# Os06g0112400, Os06g0112400 protein, Oryza sativa [A0A5S6RAB5]

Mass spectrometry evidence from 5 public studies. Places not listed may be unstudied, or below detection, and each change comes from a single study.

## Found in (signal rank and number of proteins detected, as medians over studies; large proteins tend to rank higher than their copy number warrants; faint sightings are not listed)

  seedling; no. 1200 of 4200 (1 study)
  seed; no. 1500 of 6000 (1 study)
  leaf; no. 2100 of 7700 (4 studies, 1300 to 3800)